Pseudomonas aeruginosa FAD/FMN-containing dehydrogenase (PA4533)

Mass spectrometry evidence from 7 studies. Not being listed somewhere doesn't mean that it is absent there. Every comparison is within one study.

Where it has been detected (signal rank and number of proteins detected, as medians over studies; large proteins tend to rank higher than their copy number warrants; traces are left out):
• cultured cells	rank 1900 of 3800 (5 studies, 580 to 2500)
• cultured cells (Pseudomonas aeruginosa with Pseudomonas phage WCHPA-P1)	rank 1900 of 3400 (1 study)
• cultured cells (Pseudomonas aeruginosa with Pseudomonas phage phiKZ)	rank 1900 of 3300 (1 study)

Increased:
• hydrogen peroxide (2 h) vs untreated 2 h control, in Pseudomonas aeruginosa clinical isolate LESB58 grown in cation-adjusted Mueller-Hinton broth: 2.1x (n=4)
• 10 µM D3 vs DMSO, in Pseudomonas aeruginosa PAO1 cells: 3.8x (n=4)

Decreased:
• piperacillin (4 h) vs untreated 4 h control, in Pseudomonas aeruginosa clinical isolate LESB58 grown in cation-adjusted Mueller-Hinton broth: 2.7x (n=4)